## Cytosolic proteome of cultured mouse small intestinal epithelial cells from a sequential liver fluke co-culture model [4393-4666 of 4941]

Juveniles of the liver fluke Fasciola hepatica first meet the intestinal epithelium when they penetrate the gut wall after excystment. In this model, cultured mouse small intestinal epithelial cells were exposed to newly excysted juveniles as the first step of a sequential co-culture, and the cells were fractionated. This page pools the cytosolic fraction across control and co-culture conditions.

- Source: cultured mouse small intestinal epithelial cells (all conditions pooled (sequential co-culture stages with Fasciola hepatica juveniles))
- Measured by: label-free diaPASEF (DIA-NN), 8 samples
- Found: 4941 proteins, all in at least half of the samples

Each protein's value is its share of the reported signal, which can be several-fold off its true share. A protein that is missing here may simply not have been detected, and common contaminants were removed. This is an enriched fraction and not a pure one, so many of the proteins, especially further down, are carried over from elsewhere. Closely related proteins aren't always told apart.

4393. DNA repair endonuclease XPF (Ercc4)	10 ppm, usual location: nucleus and chromosome
4394. Transcription factor Jun (Jun)	10 ppm, usual location: nucleus
4395. DNA polymerase epsilon subunit 4 (Pole4)	10 ppm, usual location: nucleus
4396. Serum paraoxonase/lactonase 3 (Pon3)	10 ppm, usual location: secreted and extracellular space
4397. E3 ubiquitin-protein ligase XIAP (Xiap)	10 ppm, usual location: cytoplasm and nucleus
4398. Ras-related protein Rab-31 (Rab31)	10 ppm, usual location: early endosome and Golgi
4399. Probable RNA-binding protein EIF1AD (Eif1ad)	10 ppm, usual location: nucleus
4400. GTPase Era, mitochondrial (Eral1)	10 ppm, usual location: mitochondrion
4401. DnaJ homolog subfamily B member 2 (Dnajb2)	10 ppm, usual location: cytoplasm and nucleus
4402. CCR4-NOT transcription complex subunit 4 (Cnot4)	10 ppm, usual location: cytoplasm and nucleus
4403. Biogenesis of lysosome-related organelles complex 1 subunit 5 (Bloc1s5)	10 ppm
4404. V-type proton ATPase 116 kDa subunit a 2 (Atp6v0a2)	10 ppm, usual location: cell membrane and endosome membrane
4405. Trans-Golgi network integral membrane protein 1 (Tgoln1)	10 ppm, usual location: cell membrane and Golgi
4406. Complement C1q subcomponent subunit C (C1qc)	10 ppm, usual location: secreted and cell surface
4407. L-aminoadipate-semialdehyde dehydrogenase-phosphopantetheinyl transferase (Aasdhppt)	10 ppm, usual location: cytoplasm and cytosol
4408. Esterase OVCA2 (Ovca2)	10 ppm
4409. Trafficking protein particle complex subunit 13 (Trappc13)	10 ppm
4410. Nonsense-mediated mRNA decay factor SMG9 (Smg9)	10 ppm
4411. Isoaspartyl peptidase/L-asparaginase (Asrgl1)	10 ppm, usual location: cytoplasm
4412. Ubiquitin carboxyl-terminal hydrolase 32 (Usp32)	10 ppm, usual location: Golgi
4413. Golgi phosphoprotein 3-like (Golph3l)	10 ppm, usual location: Golgi
4414. Asparaginyl-tRNA synthetase (Nars2)	10 ppm, usual location: mitochondrion
4415. D-aminoacyl-tRNA deacylase 1 (Dtd1)	10 ppm, usual location: nucleus and cytoplasm
4416. Protein 4.1 (Epb41)	10 ppm, usual location: nucleus and cytoplasm
4417. Squalene monooxygenase (Sqle)	10 ppm, usual location: microsome membrane and endoplasmic reticulum
4418. Patatin-like phospholipase domain-containing protein 6 (Pnpla6)	10 ppm, usual location: endoplasmic reticulum
4419. Inositol 1,4,5-trisphosphate-gated calcium channel ITPR2 (Itpr2)	10 ppm, usual location: endoplasmic reticulum and cytoplasmic vesicle
4420. YTH domain-containing family protein 2 (Ythdf2)	10 ppm, usual location: cytoplasm and cytosol
4421. Glutaredoxin-like protein C5orf63 homolog (Q9CWB7)	10 ppm
4422. Large ribosomal subunit protein mL40 (Mrpl40)	10 ppm, usual location: mitochondrion
4423. Iron-sulfur cluster assembly 2 homolog, mitochondrial (Isca2)	10 ppm, usual location: mitochondrion
4424. Connector enhancer of kinase suppressor of ras 3 (Cnksr3)	10 ppm, usual location: cytoplasm and apical cell membrane
4425. Nucleolar complex protein 4 homolog (Noc4l)	10 ppm, usual location: nucleus and nucleolus
4426. Glutamyl-tRNA(Gln) amidotransferase subunit A, mitochondrial (Qrsl1)	10 ppm, usual location: mitochondrion
4427. Mediator of RNA polymerase II transcription subunit 22 (Med22)	10 ppm, usual location: nucleus
4428. S1 RNA-binding domain-containing protein 1 (Srbd1)	10 ppm
4429. Protein RER1 (Rer1)	9.9 ppm, usual location: Golgi
4430. E3 ubiquitin-protein ligase RNF114 (Rnf114)	9.9 ppm, usual location: cytoplasm and nucleus
4431. Multiple myeloma tumor-associated protein 2 homolog (Mmtag2)	9.9 ppm
4432. Guanine nucleotide exchange factor subunit RIC1 (Ric1)	9.9 ppm, usual location: cytoplasm and cytosol
4433. Adenylate kinase isoenzyme 6 (Ak6)	9.9 ppm, usual location: cytoplasm and nucleus
4434. Vesicle transport protein SFT2B (Sft2d2)	9.9 ppm, usual location: membrane
4435. Ras-related protein Rap-2a (Rap2a)	9.9 ppm, usual location: midbody and cell projection
4436. pre-mRNA 3' end processing protein WDR33 (Wdr33)	9.8 ppm, usual location: nucleus
4437. Serine/threonine-protein kinase 4 (Stk4)	9.8 ppm, usual location: cytoplasm and nucleus
4438. F-box only protein 38 (Fbxo38)	9.8 ppm, usual location: cytoplasm and cytosol
4439. Gem (Nuclear organelle) associated protein 4 (Gemin4)	9.8 ppm
4440. Centrosomal protein of 41 kDa (Cep41)	9.8 ppm, usual location: cytoplasm and cytoskeleton
4441. Large ribosomal subunit protein mL53 (Mrpl53)	9.8 ppm, usual location: mitochondrion
4442. Small ribosomal subunit protein uS17m (Mrps17)	9.8 ppm, usual location: mitochondrion
4443. Mitochondrial import inner membrane translocase subunit Tim9 (Timm9)	9.8 ppm, usual location: mitochondrion
4444. Unconventional myosin-Va (Myo5a)	9.7 ppm
4445. Regulator of G-protein signaling 3 (Rgs3)	9.7 ppm, usual location: cytoplasm and cell membrane
4446. GTPase IMAP family member 1 (Gimap1)	9.7 ppm, usual location: endoplasmic reticulum and Golgi
4447. Membrane-associated guanylate kinase, WW and PDZ domain-containing protein 3 (Magi3)	9.7 ppm, usual location: cell membrane and cell junction
4448. Centrosomal protein of 170 kDa protein B (Cep170b)	9.7 ppm, usual location: cytoplasm and cytoskeleton
4449. Valine--tRNA ligase, mitochondrial (Vars2)	9.7 ppm, usual location: mitochondrion
4450. Ribosome biogenesis protein NOP53 (Nop53)	9.6 ppm, usual location: nucleus and nucleolus
4451. Leucine-rich repeat flightless-interacting protein 2 (Lrrfip2)	9.6 ppm
4452. TATA-box-binding protein (Tbp)	9.6 ppm, usual location: nucleus
4453. E3 SUMO-protein ligase NSE2 (Nsmce2)	9.6 ppm, usual location: nucleus and chromosome
4454. MAU2 chromatid cohesion factor homolog (Mau2)	9.6 ppm, usual location: nucleus and nucleoplasm
4455. Neuronal calcium sensor 1 (Ncs1)	9.6 ppm, usual location: Golgi and postsynaptic density
4456. RNA 3'-terminal phosphate cyclase-like protein (Rcl1)	9.5 ppm, usual location: nucleus and nucleolus
4457. Single Ig IL-1-related receptor (Sigirr)	9.5 ppm, usual location: membrane
4458. Cytoplasmic polyadenylation element-binding protein 4 (Cpeb4)	9.5 ppm, usual location: cytoplasm and cell projection
4459. Metalloproteinase inhibitor 2 (Timp2)	9.5 ppm, usual location: secreted
4460. Friend virus susceptibility protein 1 (Fv1)	9.5 ppm
4461. Atrial natriuretic peptide receptor 1 (Npr1)	9.5 ppm, usual location: membrane
4462. Tyrosine-protein kinase Fyn (Fyn)	9.5 ppm, usual location: cytoplasm and nucleus
4463. Lysophosphatidylcholine acyltransferase 1 (Lpcat1)	9.5 ppm, usual location: endoplasmic reticulum and Golgi
4464. Methyl-CpG-binding protein 2 (Mecp2)	9.5 ppm, usual location: nucleus
4465. U3 small nucleolar RNA-associated protein 14 homolog A (Utp14a)	9.5 ppm, usual location: nucleus and nucleolus
4466. E3 ubiquitin-protein ligase RNF25 (Rnf25)	9.5 ppm, usual location: cytoplasm
4467. TLC domain-containing protein 3A (Tlcd3a)	9.5 ppm, usual location: cell membrane
4468. Serine--tRNA ligase, mitochondrial (Sars2)	9.5 ppm, usual location: mitochondrion
4469. Multiple coagulation factor deficiency protein 2 homolog (Mcfd2)	9.5 ppm, usual location: endoplasmic reticulum and Golgi
4470. WD repeat-containing protein 74 (Wdr74)	9.4 ppm, usual location: nucleus and nucleolus
4471. NADH dehydrogenase [ubiquinone] 1 beta subcomplex subunit 3 (Ndufb3)	9.4 ppm, usual location: mitochondrion
4472. Alpha-1,6-mannosylglycoprotein 6-beta-N-acetylglucosaminyltransferase A (Mgat5)	9.4 ppm, usual location: Golgi and perikaryon
4473. Small ribosomal subunit protein mS35 (Mrps35)	9.4 ppm, usual location: mitochondrion
4474. Formylglycine-generating enzyme (Sumf1)	9.4 ppm, usual location: endoplasmic reticulum
4475. E3 ubiquitin-protein ligase RNF31 (Rnf31)	9.4 ppm, usual location: cytoplasm
4476. Gametogenetin-binding protein 2 (Ggnbp2)	9.3 ppm, usual location: cytoplasmic vesicle
4477. Fatty acid CoA ligase Acsl3 (Acsl3)	9.3 ppm, usual location: mitochondrion and peroxisome
4478. Dimethyladenosine transferase 1, mitochondrial (Tfb1m)	9.3 ppm, usual location: mitochondrion
4479. PHD finger protein 10 (Phf10)	9.3 ppm, usual location: nucleus
4480. Conserved oligomeric Golgi complex subunit 8 (Cog8)	9.3 ppm, usual location: Golgi
4481. NF-kappa-B-repressing factor (Nkrf)	9.3 ppm, usual location: nucleus and nucleolus
4482. Probable ATP-dependent RNA helicase DHX35 (Dhx35)	9.3 ppm
4483. Deoxycytidylate deaminase (Dctd)	9.3 ppm
4484. Large ribosomal subunit protein uL23m (Mrpl23)	9.3 ppm, usual location: mitochondrion
4485. Mechanosensitive cation channel TMEM63A (Tmem63a)	9.3 ppm, usual location: lysosome and early endosome membrane
4486. Guanine nucleotide-binding protein subunit beta-4 (Gnb4)	9.3 ppm
4487. Oxysterol-binding protein-related protein 8 (Osbpl8)	9.2 ppm, usual location: endoplasmic reticulum and nucleus
4488. Krev interaction trapped protein 1 (Krit1)	9.2 ppm, usual location: cytoplasm and cytoskeleton
4489. Bromodomain-containing protein 3 (Brd3)	9.2 ppm, usual location: nucleus and chromosome
4490. Beta-mannosidase (Manba)	9.2 ppm, usual location: lysosome
4491. Pantothenate kinase 2, mitochondrial (Pank2)	9.2 ppm, usual location: cytoplasm and cytosol
4492. N-alpha-acetyltransferase 38, NatC auxiliary subunit (Naa38)	9.2 ppm, usual location: cytoplasm and nucleus
4493. Plexin-A1 (Plxna1)	9.2 ppm, usual location: cell membrane
4494. V-type proton ATPase subunit a (Tcirg1)	9.2 ppm
4495. Dynamin-binding protein (Dnmbp)	9.2 ppm, usual location: cytoplasm and Golgi
4496. 3-keto-steroid reductase/17-beta-hydroxysteroid dehydrogenase 7 (Hsd17b7)	9.1 ppm, usual location: endoplasmic reticulum
4497. Zinc finger protein 57 (Zfp57)	9.1 ppm, usual location: nucleus
4498. Mesoderm induction early response protein 1 (Mier1)	9.1 ppm, usual location: nucleus
4499. Monoacylglycerol lipase ABHD6 (Abhd6)	9.1 ppm, usual location: late endosome membrane and lysosome
4500. Prostaglandin G/H synthase 2 (Ptgs2)	9.1 ppm, usual location: microsome membrane and endoplasmic reticulum
4501. Dual specificity mitogen-activated protein kinase kinase 6 (Map2k6)	9.1 ppm, usual location: nucleus and cytoplasm
4502. BLOC-3 complex member HPS1 (Hps1)	9.1 ppm
4503. Cyclin-D1-binding protein 1 (Ccndbp1)	9.1 ppm, usual location: cytoplasm and nucleus
4504. Dehydrogenase/reductase SDR family member 7B (Dhrs7b)	9 ppm, usual location: endoplasmic reticulum
4505. Zinc finger protein ubi-d4 (Dpf2)	9 ppm, usual location: nucleus and cytoplasm
4506. DNA replication complex GINS protein SLD5 (Gins4)	9 ppm, usual location: nucleus and chromosome
4507. Erlin-1 (Erlin1)	9 ppm, usual location: endoplasmic reticulum
4508. Choline transporter-like protein 1 (Slc44a1)	9 ppm, usual location: cell membrane and mitochondrion
4509. Inositol 1,4,5-trisphosphate-gated calcium channel ITPR1 (Itpr1)	9 ppm, usual location: endoplasmic reticulum and cytoplasmic vesicle
4510. Condensin-2 complex subunit G2 (Ncapg2)	8.9 ppm, usual location: nucleus
4511. Cullin-7 (Cul7)	8.9 ppm, usual location: cytoplasm and cytoskeleton
4512. Leucine-rich repeat and WD repeat-containing protein 1 (LRWD1)	8.9 ppm, usual location: nucleus and chromosome
4513. UPF3 regulator of nonsense transcripts homolog B (yeast) (Upf3b)	8.9 ppm
4514. Cytohesin-3 (Cyth3)	8.9 ppm, usual location: cytoplasm and cytosol
4515. V-set and immunoglobulin domain-containing protein 10 (Vsig10)	8.8 ppm, usual location: membrane
4516. Mediator of RNA polymerase II transcription subunit 6 (Med6)	8.8 ppm, usual location: nucleus
4517. Copine-8 (Cpne8)	8.8 ppm
4518. Histone-lysine N-methyltransferase 2D (Kmt2d)	8.8 ppm, usual location: nucleus
4519. Small ribosomal subunit protein uS2m (Mrps2)	8.8 ppm, usual location: mitochondrion
4520. Iron-sulfur cluster co-chaperone protein HscB (Hscb)	8.8 ppm, usual location: cytoplasm and mitochondrion
4521. STING ER exit protein (Steep1)	8.8 ppm, usual location: cytoplasm and endoplasmic reticulum
4522. Protein fem-1 homolog B (Fem1b)	8.8 ppm, usual location: cytoplasm and nucleus
4523. Latent-transforming growth factor beta-binding protein 3 (Ltbp3)	8.7 ppm, usual location: secreted and extracellular space
4524. NEDD4-binding protein 3 (N4bp3)	8.7 ppm, usual location: cytoplasmic vesicle and cell projection
4525. DNA-directed RNA polymerase II subunit RPB11 (Polr2j)	8.7 ppm, usual location: nucleus
4526. Son of sevenless homolog 2 (Sos2/Sos1)	8.7 ppm
4527. Probable ATP-dependent RNA helicase DDX49 (Ddx49)	8.7 ppm, usual location: nucleus and nucleolus
4528. ADP-ribose glycohydrolase OARD1 (Oard1)	8.7 ppm, usual location: nucleus and nucleoplasm
4529. Anthrax toxin receptor 2 (Antxr2)	8.7 ppm, usual location: membrane
4530. CDKN2A-interacting protein (Cdkn2aip)	8.6 ppm, usual location: nucleus and nucleoplasm
4531. Myosin, light chain 12A, regulatory, non-sarcomeric (Myl12a)	8.6 ppm
4532. Mannose-P-dolichol utilization defect 1 protein (Mpdu1)	8.5 ppm, usual location: membrane
4533. Trafficking protein particle complex subunit 2-like protein (Trappc2l)	8.5 ppm, usual location: cytoplasm and perinuclear region
4534. General transcription factor 3C polypeptide 4 (Gtf3c4)	8.5 ppm, usual location: nucleus
4535. BTB/POZ domain-containing adapter for CUL3-mediated RhoA degradation protein 3 (Kctd10)	8.5 ppm, usual location: nucleus
4536. Pre-mRNA-splicing factor RBM22 (Rbm22)	8.5 ppm, usual location: nucleus and cytoplasm
4537. Secretory carrier-associated membrane protein 1 (Scamp1)	8.5 ppm, usual location: Golgi and recycling endosome membrane
4538. Vam6/Vps39-like protein (Vps39)	8.5 ppm, usual location: cytoplasm and lysosome
4539. Splicing factor, arginine/serine-rich 19 (Scaf1)	8.5 ppm, usual location: nucleus
4540. WD repeat-containing protein 41 (Wdr41)	8.5 ppm, usual location: cytoplasm
4541. Nucleolar complex protein 3 homolog (Noc3l)	8.5 ppm, usual location: nucleus and nucleolus
4542. Peroxiredoxin-like 2A (Prxl2a)	8.4 ppm, usual location: cytoplasm and secreted
4543. Target of rapamycin complex subunit LST8 (Mlst8)	8.4 ppm, usual location: lysosome and cytoplasm
4544. Platelet endothelial aggregation receptor 1 (Pear1)	8.4 ppm, usual location: cell membrane and cell projection
4545. Cyclic AMP-dependent transcription factor ATF-6 alpha (Atf6)	8.4 ppm, usual location: endoplasmic reticulum and Golgi
4546. Insulin-like growth factor-binding protein 3 (Igfbp3)	8.4 ppm, usual location: secreted
4547. Trinucleotide repeat-containing gene 6A protein (Tnrc6a)	8.4 ppm, usual location: cytoplasm and p-body
4548. N-lysine methyltransferase SETD6 (Setd6)	8.4 ppm, usual location: nucleus
4549. Serine/threonine-protein kinase PLK1 (Plk1)	8.3 ppm, usual location: nucleus and chromosome
4550. Survival motor neuron protein (Smn1)	8.3 ppm, usual location: nucleus and gem
4551. Tyrosine-protein kinase ABL2 (Abl2)	8.3 ppm, usual location: cytoplasm and cytoskeleton
4552. Very low-density lipoprotein receptor (Vldlr)	8.3 ppm, usual location: membrane and clathrin-coated pit
4553. Protein YIPF1 (Yipf1)	8.3 ppm, usual location: Golgi and late endosome membrane
4554. [F-actin]-monooxygenase MICAL3 (Mical3)	8.2 ppm, usual location: cytoplasm and cell cortex
4555. Serine/threonine-protein phosphatase 2A 56 kDa regulatory subunit beta isoform (Ppp2r5b)	8.2 ppm, usual location: cytoplasm
4556. Type 1 phosphatidylinositol 4,5-bisphosphate 4-phosphatase (Pip4p1)	8.2 ppm, usual location: late endosome membrane and lysosome
4557. Inhibitor of nuclear factor kappa-B kinase-interacting protein (Ikbip)	8.2 ppm, usual location: endoplasmic reticulum
4558. Cleavage and polyadenylation specificity factor subunit 4 (Cpsf4)	8.1 ppm, usual location: nucleus
4559. Serine/threonine-protein kinase SMG1 (Smg1)	8.1 ppm, usual location: nucleus and cytoplasm
4560. AP-3 complex subunit sigma-2 (Ap3s2)	8.1 ppm, usual location: Golgi and cytoplasmic vesicle membrane
4561. TIMELESS-interacting protein (Tipin)	8.1 ppm, usual location: cytoplasm and nucleus
4562. Selenide, water dikinase 2 (Sephs2)	8.1 ppm
4563. Chromosome-associated kinesin KIF4 (Kif4)	8.1 ppm, usual location: nucleus and chromosome
4564. Succinate-semialdehyde dehydrogenase, mitochondrial (Aldh5a1)	8.1 ppm, usual location: mitochondrion
4565. NEDD4-like E3 ubiquitin-protein ligase WWP2 (Wwp2)	8.1 ppm, usual location: nucleus
4566. Corrinoid adenosyltransferase MMAB (Mmab)	8.1 ppm, usual location: mitochondrion
4567. Malonyl-CoA-acyl carrier protein transacylase, mitochondrial (Mcat)	8.1 ppm, usual location: mitochondrion
4568. NADH dehydrogenase [ubiquinone] 1 beta subcomplex subunit 10 (Ndufb10)	8.1 ppm, usual location: mitochondrion
4569. Glutathione S-transferase Mu 3 (Gstm3)	8.1 ppm, usual location: cytoplasm
4570. U3 small nucleolar ribonucleoprotein protein IMP3 (Imp3)	8.1 ppm, usual location: nucleus and nucleolus
4571. Alpha-globin transcription factor CP2 (Tfcp2)	8 ppm, usual location: nucleus
4572. Protein AAR2 homolog (Aar2)	8 ppm
4573. Roundabout homolog 4 (Robo4)	8 ppm
4574. Ceramide synthase 5 (Cers5)	8 ppm, usual location: endoplasmic reticulum
4575. Forkhead box protein K2 (Foxk2)	8 ppm, usual location: nucleus and cytoplasm
4576. Rap guanine nucleotide exchange factor 5 (Rapgef5)	7.9 ppm, usual location: nucleus
4577. DNA-directed RNA polymerase III subunit RPC2 (Polr3b)	7.9 ppm, usual location: nucleus and cytoplasm
4578. Cyclin-dependent kinase 19 (Cdk19)	7.9 ppm, usual location: cytoplasm and perinuclear region
4579. ADP-ribosylation factor-related protein 1 (Arfrp1)	7.9 ppm, usual location: Golgi
4580. General transcription and DNA repair factor IIH helicase/translocase subunit XPB (Ercc3)	7.9 ppm, usual location: nucleus
4581. Fos-related antigen 1 (Fosl1)	7.9 ppm, usual location: nucleus
4582. N-acetylglucosamine-1-phosphodiester alpha-N-acetylglucosaminidase (Nagpa)	7.9 ppm, usual location: Golgi
4583. Cyclic AMP-dependent transcription factor ATF-2 (Atf2)	7.9 ppm, usual location: nucleus and cytoplasm
4584. WD repeat domain phosphoinositide-interacting protein 1 (Wipi1)	7.8 ppm, usual location: Golgi and endosome
4585. Kin of IRRE-like protein 1 (Kirrel1)	7.8 ppm, usual location: cell membrane
4586. Nuclear receptor coactivator 6 (Ncoa6)	7.8 ppm, usual location: nucleus
4587. Mannose-6-phosphate isomerase (Mpi)	7.8 ppm, usual location: cytoplasm
4588. HCLS1-associated protein X-1 (Hax1)	7.8 ppm, usual location: mitochondrion and endoplasmic reticulum
4589. Nuclear receptor corepressor 1 (Ncor1)	7.8 ppm, usual location: nucleus
4590. 5-taurinomethyluridine-[tRNA] synthase subunit GTPB3, mitochondrial (Gtpbp3)	7.8 ppm, usual location: mitochondrion
4591. NF-kappa-B inhibitor-interacting Ras-like protein 2 (Nkiras2)	7.8 ppm, usual location: cytoplasm
4592. Cadherin-23 (Cdh23)	7.7 ppm, usual location: cell membrane
4593. Mitochondrial tRNA-specific 2-thiouridylase 1 (Trmu)	7.7 ppm, usual location: mitochondrion
4594. Phosphorylase b kinase regulatory subunit alpha, skeletal muscle isoform (Phka1)	7.7 ppm, usual location: cell membrane
4595. Pygopus 2 (Pygo2)	7.7 ppm
4596. Paired amphipathic helix protein Sin3b (Sin3b)	7.7 ppm, usual location: nucleus
4597. Dolichol-phosphate mannosyltransferase subunit 3 (Dpm3)	7.7 ppm, usual location: endoplasmic reticulum
4598. Cytochrome c oxidase assembly protein COX19 (Cox19)	7.7 ppm, usual location: cytoplasm and cytosol
4599. 5-oxoprolinase (Oplah)	7.6 ppm, usual location: cytoplasm and cytosol
4600. DnaJ homolog subfamily C member 21 (Dnajc21)	7.6 ppm, usual location: cytoplasm and nucleus
4601. Fibronectin type III domain-containing protein 3B (Fndc3b)	7.6 ppm, usual location: membrane
4602. Tumor necrosis factor receptor superfamily member 26 (Tnfrsf26)	7.6 ppm, usual location: membrane
4603. Protein LSM14 homolog B (Lsm14b)	7.6 ppm, usual location: cytoplasm and cytoplasmic ribonucleoprotein granule
4604. ER degradation-enhancing alpha-mannosidase-like protein 2 (Edem2)	7.6 ppm, usual location: endoplasmic reticulum
4605. Bromodomain PHD finger transcription factor (Bptf)	7.6 ppm
4606. Mitogen-activated protein kinase kinase kinase 11 (Map3k11)	7.6 ppm, usual location: cytoplasm and cytoskeleton
4607. Sphingolipid delta(4)-desaturase DES1 (Degs1)	7.6 ppm, usual location: mitochondrion and endoplasmic reticulum
4608. Trafficking protein particle complex 2B (Trappc2b)	7.5 ppm
4609. Volume-regulated anion channel subunit LRRC8C (Lrrc8c)	7.5 ppm, usual location: cell membrane and endoplasmic reticulum
4610. BLOC-2 complex member HPS3 (Hps3)	7.5 ppm, usual location: cytoplasm and cytosol
4611. Metal transporter CNNM3 (Cnnm3)	7.5 ppm, usual location: cell membrane
4612. Coiled-coil domain-containing protein 137 (Ccdc137)	7.5 ppm, usual location: chromosome
4613. Lactosylceramide alpha-2,3-sialyltransferase (St3gal5)	7.5 ppm, usual location: Golgi
4614. ATP synthase mitochondrial F1 complex assembly factor 2 (Atpaf2)	7.5 ppm, usual location: mitochondrion
4615. Lysophosphatidylserine lipase ABHD12 (Abhd12)	7.5 ppm, usual location: endoplasmic reticulum and mitochondrion
4616. U3 small nucleolar ribonucleoprotein protein MPP10 (Mphosph10)	7.5 ppm, usual location: nucleus and nucleolus
4617. Integrin beta-2 (Itgb2)	7.5 ppm, usual location: cell membrane and membrane raft
4618. Large ribosomal subunit protein mL55 (Mrpl55)	7.5 ppm, usual location: mitochondrion
4619. Lon protease homolog 2, peroxisomal (Lonp2)	7.5 ppm, usual location: peroxisome
4620. Vacuolar protein sorting-associated protein 8 homolog (Vps8)	7.5 ppm
4621. Solute carrier family 38 member 10 (Slc38a10)	7.5 ppm, usual location: membrane
4622. Forkhead box protein K1 (Foxk1)	7.4 ppm, usual location: nucleus and cytoplasm
4623. Protein MTSS 1 (Mtss1)	7.4 ppm, usual location: cytoplasm and cytoskeleton
4624. AT-rich interactive domain-containing protein 4B (Arid4b)	7.4 ppm, usual location: nucleus
4625. Phosphatidylserine lipase ABHD16A (Abhd16a)	7.4 ppm, usual location: membrane
4626. Serine/threonine-protein kinase LATS1 (Lats1)	7.4 ppm, usual location: cytoplasm and cytoskeleton
4627. Vacuolar ATPase assembly protein VMA22 (Vma22)	7.4 ppm, usual location: endosome and lysosome
4628. Presenilin-associated rhomboid-like protein, mitochondrial (Parl)	7.4 ppm, usual location: mitochondrion and nucleus
4629. Coiled-coil domain-containing protein 86 (Ccdc86)	7.3 ppm, usual location: nucleus and chromosome
4630. Ankyrin repeat and IBR domain-containing protein 1 (Ankib1)	7.3 ppm
4631. Ankyrin repeat and SOCS box protein 6 (Asb6)	7.3 ppm, usual location: cytoplasm
4632. Putative ATP-dependent RNA helicase DHX57 (Dhx57)	7.3 ppm
4633. Transcription factor Sp3 (Sp3)	7.3 ppm, usual location: nucleus and pml body
4634. Ubiquitin-like protein ATG12 (Atg12)	7.3 ppm, usual location: cytoplasm and preautophagosomal structure membrane
4635. ER membrane protein complex subunit 4 (Emc4)	7.2 ppm, usual location: endoplasmic reticulum
4636. Mitochondrial transcription rescue factor 1 (Mtres1)	7.2 ppm, usual location: mitochondrion
4637. Atypical kinase COQ8B, mitochondrial (Coq8b)	7.2 ppm, usual location: mitochondrion and cytoplasm
4638. Angiopoietin-1 receptor (Tek)	7.2 ppm, usual location: cell membrane and cell junction
4639. Polymerase (RNA) II (DNA directed) polypeptide M (Polr2m)	7.2 ppm
4640. Ribosome production factor 1 (Rpf1)	7.1 ppm, usual location: nucleus and nucleolus
4641. P2X purinoceptor 7 (P2rx7)	7.1 ppm, usual location: cell membrane
4642. Phagosome assembly factor 1 (Phaf1)	7.1 ppm, usual location: cytoplasm and preautophagosomal structure
4643. Placenta-expressed transcript 1 protein (Plet1)	7.1 ppm, usual location: apical cell membrane
4644. tRNA-splicing endonuclease subunit Sen2 (Tsen2)	7.1 ppm, usual location: nucleus and nucleolus
4645. 5-aminolevulinate synthase, non-specific, mitochondrial (Alas1)	7 ppm, usual location: mitochondrion
4646. Protein MAK16 homolog (Mak16)	7 ppm, usual location: nucleus and nucleolus
4647. Non-structural maintenance of chromosomes element 1 homolog (Nsmce1)	7 ppm, usual location: nucleus and chromosome
4648. Kinesin-like protein KIF20A (Kif20a)	7 ppm, usual location: Golgi and cytoplasm
4649. Anaphase-promoting complex subunit 11 (Anapc11)	7 ppm, usual location: cytoplasm and nucleus
4650. Peroxisomal membrane protein PMP34 (Slc25a17)	7 ppm, usual location: cytoplasm and peroxisome
4651. C9orf72, member of C9orf72-SMCR8 complex (C9orf72)	7 ppm
4652. Immunoglobulin superfamily member 8 (Igsf8)	7 ppm, usual location: cell membrane
4653. Dual specificity tyrosine-phosphorylation-regulated kinase 1A (Dyrk1a)	7 ppm, usual location: nucleus
4654. Microsomal triglyceride transfer protein large subunit (Mttp)	6.9 ppm, usual location: endoplasmic reticulum and Golgi
4655. Sodium/myo-inositol cotransporter (Slc5a3)	6.9 ppm, usual location: apical cell membrane and basolateral cell membrane
4656. Raftlin (Rftn1)	6.9 ppm, usual location: cell membrane and cytoplasm
4657. Leucine-rich repeat-containing protein 14 (Lrrc14)	6.9 ppm, usual location: cytoplasm
4658. Ribosomal protein S6 kinase alpha-1 (Rps6ka1)	6.9 ppm, usual location: nucleus and cytoplasm
4659. Transmembrane emp24 domain-containing protein 3 (Tmed3)	6.9 ppm, usual location: endoplasmic reticulum and Golgi
4660. Cell division control protein 45 homolog (Cdc45)	6.8 ppm, usual location: nucleus
4661. Tyrosine-protein phosphatase non-receptor type 14 (Ptpn14)	6.8 ppm, usual location: cytoplasm and cytoskeleton
4662. Phosphatidylinositol-3-phosphate phosphatase MTMR1 (Mtmr1)	6.8 ppm, usual location: cell membrane and cytoplasm
4663. Neuroguidin (Ngdn)	6.8 ppm, usual location: nucleus and nucleolus
4664. E3 ubiquitin-protein ligase Hakai (Cbll1)	6.8 ppm, usual location: nucleus and nucleoplasm
4665. Ubiquitin-associated domain-containing protein 2 (Ubac2)	6.8 ppm, usual location: endoplasmic reticulum
4666. Mediator of RNA polymerase II transcription subunit 24 (Med24)	6.8 ppm, usual location: nucleus